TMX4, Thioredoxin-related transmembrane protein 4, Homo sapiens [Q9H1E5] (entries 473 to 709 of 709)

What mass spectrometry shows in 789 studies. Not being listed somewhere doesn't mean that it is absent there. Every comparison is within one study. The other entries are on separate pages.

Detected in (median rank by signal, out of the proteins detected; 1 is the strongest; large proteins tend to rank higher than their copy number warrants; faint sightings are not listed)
enteroids	#4200 of 6300 (1 study)
embryonic stem cells	#5100 of 9300 (2 studies, 4300 to 5900)
HCT116 cells	#4700 of 7700 (8 studies, middle half 4000 to 5300)
H460 cells	#4300 of 6500 (1 study)
NCI-H1568 cells	#4500 of 7200 (1 study)
OCI-AML5 cells	#4100 of 5900 (1 study)
AsPC-1 cells	#4400 of 6700 (1 study)
EBC-1 cells	#4500 of 7100 (1 study)
PLB-985 cells	#4100 of 5900 (1 study)
MFM223 and MDA-MB-231 cells	#4500 of 6900 (1 study)
Ewing sarcoma cells	#4600 of 7300 (1 study)
Hep3B2.1-7 cells	#4400 of 6600 (1 study)
U-87 MG cells	#4700 of 7400 (1 study)
kidney tubular epithelial cells	#5300 of 9200 (1 study)
Caco-2 cells (Homo sapiens with Severe acute respiratory syndrome coronavirus 2)	#4700 of 7400 (1 study)
Caco-2 cells	#4800 of 7400 (1 study)
OECM-1 cells	#4600 of 6700 (1 study)
293T cells	#4900 of 7600 (1 study)
293T cells (Homo sapiens with Severe acute respiratory syndrome coronavirus 2)	#5000 of 7600 (1 study)
lentoid bodies	#5400 of 8700 (1 study)
RKO cells	#5000 of 7400 (1 study)
iPSC-derived astrocytes (Homo sapiens with JC polyomavirus)	#5000 of 7600 (1 study)
renal proximal tubular epithelial cells (Homo sapiens with BK polyomavirus)	#5000 of 7500 (1 study)
BT-549 cells	#5000 of 7200 (2 studies, 4800 to 5200)
renal proximal tubular epithelial cells	#5100 of 7500 (1 study)
LM2 cells	#5100 of 7400 (1 study)
THP-1 macrophages (Homo sapiens with Vaccinia virus)	#5000 of 7200 (1 study)
iPSC-derived retinal pigment epithelium	#5200 of 7600 (1 study)
D283 Med cells	#5800 of 9600 (1 study)
SNU-C5 cells (Homo sapiens with Escherichia coli)	#6100 of 9100 (1 study)
embryoid bodies	#6400 of 9500 (1 study)

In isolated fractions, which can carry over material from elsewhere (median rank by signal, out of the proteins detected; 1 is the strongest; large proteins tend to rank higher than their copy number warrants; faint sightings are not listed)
kidney tubulointerstitium, cellular fraction	#240 of 2000 (1 study)
HEK293T cells, REEP5-positive ER membrane vesicles	#350 of 3700 (1 study)
glomerulus, cellular fraction	#300 of 2300 (1 study)
A549 cells, early endosomes (Homo sapiens with Influenza A virus)	#570 of 7400 (1 study)
A549 cells, late endosomes (Homo sapiens with Influenza A virus)	#730 of 7200 (1 study)
foreskin fibroblasts, nucleus	#640 of 4500 (1 study)
SH-SY5Y cells, cell surface	#470 of 2300 (1 study)
lung, extracellular vesicles	#420 of 1800 (1 study)
P493-6 cells, membranes	#680 of 2700 (1 study)
retina, RIPA buffer extract	#910 of 4600 (1 study)
SK-N-BE(2)-C cells, plasma membrane	#940 of 4900 (1 study)
retinal pigment epithelium, mitochondria-enriched fraction	#940 of 4100 (1 study)
glioblastoma cells, mitochondria-associated membranes	#1300 of 7500 (1 study)
NB-EBC1 cells, plasma membrane	#1100 of 5000 (1 study)
neuroblastoma xenograft, plasma membrane	#1100 of 4300 (1 study)
HEK293 cells, mitochondria	#1500 of 7000 (2 studies, 1400 to 1600)
foreskin fibroblasts, cytoplasm	#1400 of 5900 (1 study)
cerebral cortex, microvessels	#1500 of 6100 (1 study)
brain white matter, myelin	#1300 of 4600 (1 study)
SK-N-AS cells, plasma membrane	#1300 of 4400 (1 study)
rhabdomyosarcoma cells, membranes	#1300 of 4500 (1 study)
iPSC-derived cardiac fibroblast matrix, decellularized extracellular matrix	#1500 of 5700 (1 study)
SH-SY5Y cells, plasma membrane	#1400 of 4600 (1 study)
HEK293T cells, microsomes	#1700 of 6400 (1 study)
engineered vascular tissue, soluble extract	#2100 of 8100 (1 study)

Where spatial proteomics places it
endoplasmic reticulum	MRC-5 cells, fibroblasts, liver, HEK293 cells, SGBS adipocytes, A549 cells

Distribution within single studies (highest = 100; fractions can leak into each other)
thyroid cancer cells 100, central nervous system cancer cell lines 92, biliary tract cancer cell lines 89, skin cancer cell lines 86, down to autonomic ganglia cancer cell lines 36
HCC1569 cells 100, HCC70 cells 43, BT-549 cells 39, MCF7 cells 36, down to SK-BR-3 cells 14
HCC2157 cells 100, MDA-MB-468 cells 37, MDA-MB-453 cells 36, SUM185PE cells 35, down to MDA-MB-231 cells 25
foreskin fibroblasts 100, embryoid bodies 71, embryonic stem cells 46
SUP-B15 cells cell surface 100, BEL-1 cells cell surface 96, RS4;11 cells cell surface 87, BV-173 cells cell surface 64, down to EBV B lymphoblastoid cells cell surface 18
MM1 cells 100, RS4;11 cells 93, HL-60 cells 92, ME-1 cells 91, down to PL-21 cells 14
SK-MEL-3 cells 100, RPMI-7951 cells 62, SH-4 cells 34, A375 cells 29, down to G-361 cells 22
TALL-104 cells 100, 380 cells 85, MHH-CALL-3 cells 83, COG-LL-319h cells 79, down to CCRF-HSB-2 cells 15
TT cells 100, COR-L24 cells 76, SU.86.86 cells 47, KYSE-270 cells 42
stromal vascular fraction 100, white adipose tissue 31, adipocytes 24
SNU-387 cells 100, HLF cells 50, HepG2 cells 48, HuH-6 cells 39, down to PH5CH hepatocytes 13
SK-MEL-2 cells 100, MCF7 cells 78, LPS141 cells 70, NCI-H1975 cells 67, down to A431 cells 9
SNU-387 cells 100, HLF cells 51, HepG2 cells 48, Huh-6 cells 40, down to PH5CH cells 13
GIN31 cells 100, astrocytes 98, GIN8 cells 85, GIN28 cells 45
GIN8 cells membranes 100, GIN31 cells membranes 87, GIN28 cells membranes 45, astrocytes membranes 34
SK-OV-3 cells 100, NIH:OVCAR-3 cells 84, ES-2 cells 82, CaOV3 cells 52, down to KURAMOCHI cells 27
fractions of neural stem cells: nucleus 100, whole 54, cytosol 36
NOMO-1 cells 100, MOLM-16 cells 79, K562 cells 44
fractions of HEK293T cells: REEP5-positive ER membrane vesicles 100, microsomes 14, whole 7
fractions of HEK293T cells: SEC61b-positive ER membrane vesicles 100, microsomes 19, whole 8
fractions of MDA-MB-231 cells: motile vesicles 100, large extracellular vesicles 37, blebbisomes 26, small extracellular vesicles 2

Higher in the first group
human 1BR3-hTERT immortalized fibroblasts | 6 Gy irradiation (48 h) vs untreated, in PBRM1 knockout cells | 1.4-fold (n=2)
human ASC/TERT1 adipose-derived mesenchymal stem cells carrying an empty vector | osteogenic induction for 14 days vs growth medium (day 0), mock control cells | 2.9-fold (n=3)
human cerebral organoids derived from stem cells | day 25 vs day 0 of differentiation | 1.7-fold (n=4)
human cerebral organoids derived from stem cells | day 43 vs day 0 of differentiation | 1.7-fold (n=4)
human cerebral organoids derived from stem cells | day 70 vs day 0 of differentiation | 1.8-fold (n=4)
human cerebral organoids derived from stem cells | day 120 vs day 0 of differentiation | 1.6-fold (n=4)
10-week cortical organoids differentiated from human induced pluripotent stem cells vs human induced pluripotent stem cells (UCLiOO017-A-1 line) | cortical organoids (IDMA medium) vs undifferentiated iPSCs | 8.7-fold (n=3)
10-week cortical organoids differentiated from human induced pluripotent stem cells vs human induced pluripotent stem cells (UCLiOO017-A-1 line) | cortical organoids (BrainPhys medium) vs undifferentiated iPSCs | 11-fold (n=3)
CT5-3hTERT cancer-associated fibroblast spheroids | omipalisib vs DMSO | 1.7-fold (n=3)
human cultured cell line | 17-AAG vs DMSO, in wild-type cells | 1.7-fold (n=3)
human neural stem cells differentiated in culture for 14 days vs human neural stem cells in culture | 14 days of differentiation (PBS) vs undifferentiated | 1.9-fold (n=3)
human neocortex-derived neuroepithelial stem cell cultures | 30 days of differentiation vs undifferentiated stem cells | 2.8-fold (n=3)
human neocortex-derived neuroepithelial stem cell cultures | 60 days of differentiation vs undifferentiated stem cells | 4-fold (n=3)
human neocortex-derived neuroepithelial stem cell cultures | 90 days of differentiation vs undifferentiated stem cells | 3.1-fold (n=3)
human neocortex-derived neuroepithelial stem cell cultures | 120 days of differentiation vs undifferentiated stem cells | 3.8-fold (n=2)
embryoid bodies differentiated from human H9 embryonic stem cells vs human H9 embryonic stem cells | embryoid body differentiation vs undifferentiated stem cells | 1.4-fold (n=3)
embryoid bodies differentiated from human HS980 embryonic stem cells vs human HS980 embryonic stem cells | embryoid body differentiation vs undifferentiated stem cells | 1.4-fold (n=3)
FACS-sorted erythroid cells from in vitro differentiation of human CD34+ hematopoietic stem and progenitor cells | late basophilic stage vs proerythroblast/early basophilic stage | 1.7-fold (n=4)
human GSC456 glioblastoma stem cells | YRDC knockdown vs control knockdown, both in high threonine medium | 1.5-fold (n=4)
human HFF-1 foreskin fibroblasts | HCMV infection (48 h) vs mock, in ZAP knockout cells | 2.5-fold (n=4)
human HFFF-TERT fibroblasts, cell-surface glycoprotein enrichment | vaccinia virus infection (18 h) vs mock | 3.4-fold (n=2)
human HL-60 clone 15 cells | sodium butyrate plus IL-5 (5 days) vs undifferentiated | 1.6-fold (n=4)
human HMC3 microglial cells | narciclasine (24 h) vs DMSO | 1.6-fold (n=3)
human HMC3 microglial cells | Torin2 (24 h) vs DMSO | 1.5-fold (n=3)
human HT-1080 fibrosarcoma cells | RSL3 vs vehicle (DMSO) | 1.3-fold (n=3)
induced hepatocytes differentiated from human iPSCs in culture vs human induced pluripotent stem cells | induced hepatocytes vs iPSCs, both control | 1.7-fold (n=5)
human hiPSC-derived Ngn2-induced neurons vs human hiPSCs | Ngn2-induced neurons (18 days) vs hiPSCs | 5.1-fold (n=2)
H9 human embryonic stem cells differentiating into induced neurons by NGN2 induction | day 1 vs day 0 of neuronal differentiation | 1.4-fold (n=2)
H9 human embryonic stem cells differentiating into induced neurons by NGN2 induction | day 2 vs day 0 of neuronal differentiation | 1.7-fold (n=2)
H9 human embryonic stem cells differentiating into induced neurons by NGN2 induction | day 4 vs day 0 of neuronal differentiation | 2.3-fold (n=2)
H9 human embryonic stem cells differentiating into induced neurons by NGN2 induction | day 6 vs day 0 of neuronal differentiation | 2.8-fold (n=2); this study has 4 more such comparisons
human iPSC-derived NGN2-induced glial-free excitatory neurons (igNeurons) differentiated from iPSCs | 9 days of differentiation vs undifferentiated iPSCs | 3.2-fold (n=3)
human iPSC-derived NGN2-induced glial-free excitatory neurons (igNeurons) differentiated from iPSCs | day 15 vs day 9 of differentiation | 1.6-fold (n=3)
human iPSC-derived NGN2-induced glial-free excitatory neurons (igNeurons) differentiated from iPSCs | day 40 neurons vs undifferentiated iPSCs | 9.4-fold (n=3)
human iPSC-derived cells carrying doxycycline-inducible NGN2, cultured feeder-free | day 7 of neuronal induction vs undifferentiated iPSCs | 4.9-fold (n=3)
human iPSC-derived cells carrying doxycycline-inducible NGN2, cultured feeder-free | day 14 of neuronal induction vs undifferentiated iPSCs | 6.6-fold (n=3)
human iPSC-derived cardiomyocytes | day 60 vs day 5 of maturation, wild type | 4.2-fold (n=3)
human iPSC-derived cardiomyocytes | day 60 vs day 5 of maturation, cTnC D65A mutant | 4.5-fold (n=3)
human induced pluripotent stem cells differentiated into keratinocytes in culture | day 17 of differentiation vs day 0 | 2.7-fold (n=5)
human KOLF2.1J iPSCs differentiated into neurons in culture | day 3 of neuronal differentiation vs undifferentiated iPSCs | 2.7-fold (n=5)
human KOLF2.1J iPSCs differentiated into neurons in culture | day 7 of neuronal differentiation vs undifferentiated iPSCs | 6.6-fold (n=5)
human KOLF2.1J iPSCs differentiated into neurons in culture | day 10 of neuronal differentiation vs undifferentiated iPSCs | 6.5-fold (n=5)
human KOLF2.1J iPSCs differentiated into neurons in culture | day 14 of neuronal differentiation vs undifferentiated iPSCs | 7.1-fold (n=5); this study has 2 more such comparisons
human NGN3-inducible iPSC-derived neurons (NGN3m line) differentiated in culture | day 5 vs day 0 of doxycycline-induced NGN3 differentiation | quantified only in Day 5 (n=3)
human NGN3-inducible iPSC-derived neurons (NGN3m line) differentiated in culture | day 5 vs day 3 of doxycycline-induced NGN3 differentiation | quantified only in Day 5 (n=3)
human Ff-I01 iPSCs differentiated into hepatocyte-like cells in 2D culture | day 4 of differentiation vs day 0 iPSCs | 2.4-fold (n=2)
human Ff-I01 iPSCs differentiated into hepatocyte-like cells in 2D culture | day 7 of differentiation vs day 0 iPSCs | 3.7-fold (n=3)
human Ff-I01 iPSCs differentiated into hepatocyte-like cells in 2D culture | day 9 of differentiation vs day 0 iPSCs | 4-fold (n=3)
human Ff-I01 iPSCs differentiated into hepatocyte-like cells in 2D culture | day 11 of differentiation vs day 0 iPSCs | 4.4-fold (n=3); this study has 3 more such comparisons
immortalized human KM155C25 skeletal muscle satellite cells | differentiation day 3 (72 h) vs proliferating myoblasts (day -1) | 1.3-fold (n=3)
immortalized human KM155C25 skeletal muscle satellite cells | differentiation day 4 (96 h) vs proliferating myoblasts (day -1) | 1.5-fold (n=3)
human PaTu-8902 pancreatic cancer cells | 5 uM brequinar (24 h) vs DMSO | 1.3-fold (n=3)
human PaTu-8902 pancreatic cancer cells | 500 nM brequinar (7 days) vs DMSO | 1.4-fold (n=3)
human PC3 prostate cancer cells vs human RWPE-1 benign prostate epithelial cells | PC3 prostate cancer cells vs benign RWPE-1 cells, both in MEM | 2.4-fold (n=3)
human RC-K8 lymphoma cell clones | ZNF217 knockout vs wild type | 1.7-fold (n=4)
human SEM B-cell acute lymphoblastic leukemia cells carrying an auxin-inducible degron on CTCF | CTCF degradation by IAA (48 h) vs untreated | 1.4-fold (n=3)
human SH-SY5Y neuroblastoma cells | retinoic acid (7 days) vs vehicle | 1.9-fold (n=3)
human SH-SY5Y neuroblastoma cells | differentiated vs undifferentiated, wild type | 3.3-fold (n=3)
human SH-SY5Y neuroblastoma cells | retinoic acid in 10% FBS for 6 days vs undifferentiated | 5.8-fold (n=3)
human SH-SY5Y neuroblastoma cells | retinoic acid then retinoic acid plus TPA in 10% FBS for 6 days vs undifferentiated | 3.3-fold (n=3)
human SH-SY5Y neuroblastoma cells | retinoic acid in 3% FBS for 6 days vs undifferentiated | 4-fold (n=3)
human SH-SY5Y neuroblastoma cells | differentiation for 10 days vs undifferentiated, wild type | 2.3-fold (n=3)
human SK-MEL-2 melanoma cells | CDS2 knockout vs control sgRNA | 1.6-fold (n=4)
human pluripotent stem cells differentiating into cerebral organoids | 4 days vs 0 min of differentiation | 1.4-fold (n=4)
human pluripotent stem cells differentiating into cerebral organoids | 8 days vs 0 min of differentiation | 1.5-fold (n=4)
human SU-DHL-6 diffuse large B cell lymphoma cells | EZH2 inhibitor vs DMSO | 1.7-fold (n=4)
human SU-DHL-6 diffuse large B cell lymphoma cells | DOT1L inhibitor plus EZH2 inhibitor vs DMSO | 1.9-fold (n=4)
chromatin fraction of human U2OS cells | H2O2 (20 min) vs untreated | 1.5-fold (n=4)

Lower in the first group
human 22Rv1 prostate cancer cells | long-term zinc treatment vs untreated | 2-fold (n=3)
human 22Rv1 prostate cancer cells vs human RWPE-1 benign prostate epithelial cells | 22Rv1 prostate cancer cells vs benign RWPE-1 cells, both in MEM | 1.6-fold (n=3)
human A375 melanoma cells | riboflavin-deficient vs 1 µM riboflavin medium, 144 h | 1.5-fold (n=5)
human A549 cells with doxycycline-induced expression of a V5-tagged protein | interferon alpha (500 U/mL, 16 h) vs untreated, in eGFP-expressing cells | 2.4-fold (n=3)
surgically resected breast tissue from patients with triple-negative breast cancer | triple-negative breast tumor vs matched adjacent non-tumor tissue | 1.6-fold (n=9)
human BT-549 breast cancer cells vs human MCF-10A breast epithelial cells | BT-549 triple-negative breast cancer cells vs non-tumorigenic MCF-10A cells | 1.6-fold (n=9)
human C3A hepatocellular carcinoma cells | 3D culture vs 2D culture | 1.5-fold (n=3)
engineered cardiac microtissues from human embryonic stem cell-derived cardiomyocytes and fibroblasts | hESC-macrophage engraftment vs no macrophages, day 3 | 1.9-fold (n=7)
brain microvessels isolated from post-mortem human cortex | development group (neonates and infants) vs children and adults | 1.7-fold (n=10)
primary chronic lymphocytic leukemia B cells from peripheral blood of patients, cultured ex vivo | 48 h after BCR stimulation vs before stimulation | 2.3-fold (n=6)
primary chronic lymphocytic leukemia B cells from peripheral blood of patients, cultured ex vivo | 96 h after BCR stimulation vs before stimulation | 3-fold (n=6)
cultured human cells | FBL knockdown vs scrambled control, 48 h | 1.4-fold (n=3)
cultured human cells | FBL knockdown vs scrambled control, 96 h | 1.4-fold (n=3)
laser-microdissected epithelial cells from human fallopian tube lesions and high-grade serous carcinoma | invasive carcinoma vs FOXJ1-negative epithelium | 1.9-fold (n=6)
human HCT116 colorectal cancer cells | BRG1 knockout after 8 months vs early time point | 1.7-fold (n=2)
human HEK293 cells | COX6B1 knockout vs wild type | 2.1-fold (n=3)
human HEK293 wild-type cells | hypoxia (1% O2, 1 week) vs normoxia (21% O2) | 1.5-fold (n=3)
human induced pluripotent stem cells 201B7 vs human dermal fibroblasts HDF1388 in culture | iPSC 201B7 vs parental dermal fibroblasts | 2.3-fold (n=3)
infrarenal abdominal aorta tissue from human adults | aneurysm tissue without thrombus vs control aorta | 2.8-fold (n=5)
laser-microdissected inner epidermis (excluding stratum corneum) of human skin biopsies | lesional vs non-lesional skin of psoriasis patients | 1.6-fold (n=8)
human jejunal enteroids derived from adult stem cells | apical-out suspension culture vs Matrigel culture, both in differentiation medium for 6 days | 4-fold (n=4)
human MCF10A cells | TGF-β1 (10 days) vs untreated | 1.5-fold (n=2)
human MCF7 breast cancer cells | long-term estrogen-deprived (LTED) vs parental, both serum-starved and unstimulated | 1.7-fold (n=3)
human MCF7 breast cancer cells | tamoxifen-resistant (TAMR) vs parental, both serum-starved and unstimulated | 2.1-fold (n=3)
human MCF7 breast cancer cells | tamoxifen-resistant (TAMR) cells with 4-hydroxytamoxifen vs parental cells in normal medium | 1.9-fold (n=3)
human MDA-MB-231 breast cancer cells | Melbourne Medium vs conventional DMEM, both in 2D culture | 1.6-fold (n=4)
human MDA-MB-231 breast cancer cells vs human MCF-10A breast epithelial cells | MDA-MB-231 triple-negative breast cancer cells vs non-tumorigenic MCF-10A cells | 14-fold (n=9)
WHO grade I meningioma tumour tissue from patients | formalin-fixed paraffin-embedded vs fresh frozen preservation | 1.6-fold (n=8)
primary human myotubes differentiated in culture from skeletal muscle myoblasts in serum-free medium | IGF1 supplementation vs none, day 3 of differentiation | 1.6-fold (n=4)
laser-microdissected cells from formalin-fixed prostate tissue of a patient with signet ring cell carcinoma | signet ring carcinoma cells vs non-cancerous epithelial cells | 1.9-fold (n=3)
human induced pluripotent stem cell-derived retinal pigment epithelium monolayers | 48 h after enzymatic dissociation vs undissociated monolayer | 1.3-fold (n=3)
human RPE1 cells arrested in G1 with palbociclib | enlarged cells vs contact-inhibited cells, both in palbociclib for 6 days | 1.5-fold (n=3)
human SK-N-BE2 neuroblastoma cells | VZV infection (48 h) vs uninfected | 1.5-fold (n=12)
human SUM159 breast cancer cells | MZ1-resistant vs parental | 3.5-fold (n=4)
in vitro stimulated primary human T cells | chronic vs acute stimulation at day 6 | 2.4-fold (n=3)
in vitro stimulated primary human T cells | chronic vs acute stimulation at day 8 | 2.9-fold (n=3)
human U251 glioblastoma cells under continuous temozolomide treatment | temozolomide for 6 days vs untreated | 1.5-fold (n=5)

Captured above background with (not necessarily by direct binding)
anti-HA pull-downs from human A375 melanoma cells | HA-EDEM2 pull-down vs empty vector pull-down | 5-fold (n=3)
GFP pull-downs from human cultured epithelial cells | TXNDC15-GFP pull-down vs control IP | 9.8-fold (n=2)
StrepTactin pull-downs from doxycycline-induced human HEK 293 cells overexpressing a Strep-HA-tagged bait | SLC4A4 pull-down vs GFP alone | quantified only in SLC4A4 (n=2)
acyl-biotin exchange pull-downs from human HEK293T cells | with hydroxylamine vs without hydroxylamine | quantified only in with hydroxylamine (n=2)
click chemistry streptavidin pull-downs (hydroxylamine eluted) from human HEK293T cells | alk-16 labelling vs DMSO, both hydroxylamine eluted | quantified only in alk-16 (n=3)
streptavidin pull-downs of biotinylated proteins from human HEK293T cells transiently expressing APEX2 fusion proteins | GPER1-APEX2 proximity labelling vs APEX2-NES control | 22-fold (n=3)
streptavidin pull-downs of biotinylated proteins from human HEK293T cells transiently expressing APEX2 fusion proteins | GPER1-APEX2 with estradiol vs APEX2-NES control | 22-fold (n=3)
anti-FLAG pull-downs from human HEK293T cells co-expressing PLD3 and FICD | PLD3-FLAG pull-down vs untagged PLD3 control | quantified only in PLD3-FLAG bait (n=3)
anti-myc pull-downs from human HEK293T cells | EMC1-myc (Bpa variants) pull-down vs empty vector control | 23-fold (n=4)
human HEK293T cells expressing EMC3-mScarlet epitope-tag constructs | ER-tag anti-HA IP vs control-tag IP | quantified only in ER IP (n=3)
streptavidin pull-downs from ER membrane fractions of human HEK293T cells treated with oleic acid | TurboID-TMEM120A vs TurboID-NES | 5.1-fold (n=3)
anti-AAK1 immunoprecipitates from human hTERT RPE1 cells | anti-AAK1 IP from wild-type vs AAK1 knockout cells | 5.1-fold (n=4)
streptavidin pull-downs from human cells with doxycycline-induced NRAS Q61R expression after 14 days of senescence induction | 673A-MA probe pull-down vs DMSO no-probe control | 8.5-fold (n=4)
biotin-azide Neutravidin pull-downs of photo-crosslinked probe-labelled proteins from human SJSA-1 cells | OB-b3 probe (1 µM) vs null probe (20 µM) | quantified only in OB-b3 probe (n=4)
biotin-azide Neutravidin pull-downs of photo-crosslinked probe-labelled proteins from human SJSA-1 cells | OP-1 probe (10 µM) vs null probe (20 µM) | quantified only in OP-1 probe (n=4)
biotin-azide Neutravidin pull-downs of photo-crosslinked probe-labelled proteins from human SJSA-1 cells | PP-2 probe (5 µM) vs null probe (20 µM) | quantified only in PP-2 probe (n=4)

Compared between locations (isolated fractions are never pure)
Homo sapiens | primary adipocytes vs stromal vascular fraction | 4.3-fold lower (n=7)
extracellular vesicles isolated by density gradient from postmortem brain tissue of individuals with Alzheimer's disease | density fraction 4 (endo-lysosomal-enriched EVs) vs fraction 1 (plasma membrane-enriched EVs) | 2.7-fold higher (n=8)
extracellular vesicles isolated by density gradient from postmortem brain tissue of individuals with Alzheimer's disease | density fraction 7 (mitochondria-enriched EVs) vs fraction 4 (endo-lysosomal-enriched EVs) | 1.5-fold higher (n=8)
extracellular vesicles isolated by density gradient from postmortem brain tissue of individuals with Alzheimer's disease | density fraction 8 vs fraction 1 | 2.9-fold higher (n=5)
Homo sapiens CD4+ T cells | membrane/organelle fraction vs cytosol, resting cells | 4.4-fold higher (n=3)
Homo sapiens | CD8+ T cells vs B cells | 2-fold higher (n=4)
cortical brain tissue of healthy adult humans | isolated cerebral vessels vs bulk cortical tissue | 2.4-fold higher (n=4)
microdissected layers of human developing neocortex | cortical plate vs ventricular zone | 2.3-fold higher (n=4, technical repeats)
laser-capture microdissected formalin-fixed lung tissue from humans | fibroblastic foci vs IPF alveoli | 2.4-fold lower (n=12)
Homo sapiens | foreskin fibroblasts vs H9 embryonic stem cells | 2-fold higher (n=3)
Homo sapiens | foreskin fibroblasts vs HS980 embryonic stem cells | 1.9-fold higher (n=3)
Homo sapiens foreskin fibroblasts | nuclear vs cytoplasmic fraction, mock-infected | 3.3-fold higher (n=3)
Homo sapiens | immortalized HCMEC/D3 cells vs primary HBMVEC | 1.6-fold lower (n=3)
Homo sapiens HEK293F cells | nuclear fraction vs cytoplasmic fraction | 2.2-fold lower (n=4)
human HEK293T cells expressing cleavable epitope-tagged REEP5 | microsomes vs cell lysate | 1.7-fold higher (n=3)
Homo sapiens | HepG2 cells vs PH5CH hepatocytes | 3.4-fold higher (n=3)
Homo sapiens | HLE cells vs PH5CH hepatocytes | 2.8-fold higher (n=3)
Homo sapiens | Huh-7 Lunet hepatoma cells vs HEK293 cells | 1.7-fold higher (n=4)
Homo sapiens | HUVECs vs iPSCs | 2.3-fold higher (n=3)
Homo sapiens | KURAMOCHI vs OVSAHO cells | 1.9-fold lower (n=6)
Homo sapiens | KURAMOCHI vs NIHOVCAR3 cells | 3.1-fold lower (n=6)
Homo sapiens | KURAMOCHI vs CAOV3 cells | 1.9-fold lower (n=6)
Homo sapiens | low-density vs normal-density neutrophils, both after surgery | 5.3-fold lower (n=4)
extracellular vesicles from human MDA-MB-231 breast cancer cells | MoVes vs small EVs | 53-fold higher (n=3)
Homo sapiens | monocytes vs CD8+ T cells | 2.1-fold lower (n=4)
human neural stem cells | nucleus vs cytosol | 2.8-fold higher (n=4)
Homo sapiens | hSYN1::dTomato+ neurons vs SOX2::EGFP+ progenitors at day 40 | 1.6-fold higher (n=3)
Homo sapiens | islets vs exocrine tissue, non-pregnant | 2.2-fold higher (n=6)
Homo sapiens cell surface | RS4;11 B-ALL cells vs EBV B lymphoblastoid cells | 4.7-fold higher (n=3)
Homo sapiens | fibroblast-like synoviocytes vs mesenchymal stromal cells | 1.7-fold higher (n=5)
Homo sapiens | whole adipose tissue vs stromal vascular fraction | 3-fold lower (n=7)
laser-microdissected formalin-fixed post-mortem human brain tissue | white matter vs cortex in control brain | 2.1-fold lower (n=3)

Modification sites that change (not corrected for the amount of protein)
S251 phosphorylation (Q9H1E5): human 59M ovarian cancer cells | CT45 siRNA vs control siRNA, carboplatin | 2.3-fold lower (n=4)
S251 phosphorylation (Q9H1E5): human MCF7 breast cancer cells | tamoxifen-resistant (TAMR) vs parental, both serum-starved and unstimulated | 7.3-fold lower (n=3)
S251 phosphorylation (Q9H1E5): human pancreatic ductal adenocarcinoma cells | copanlisib plus subasumstat (24 h) vs vehicle control (24 h) | 2.2-fold higher (n=3)
S251 phosphorylation (Q9H1E5): human pluripotent stem cells differentiating into cerebral organoids | 8 days vs 0 min of differentiation | 1.7-fold higher (n=4)
S259 phosphorylation (Q9H1E5): human pancreatic ductal adenocarcinoma cells | copanlisib plus subasumstat (24 h) vs vehicle control (24 h) | 2.3-fold higher (n=3)
S259 phosphorylation (Q9H1E5): human pluripotent stem cells differentiating into cerebral organoids | 4 days vs 0 min of differentiation | 3.7-fold higher (n=4)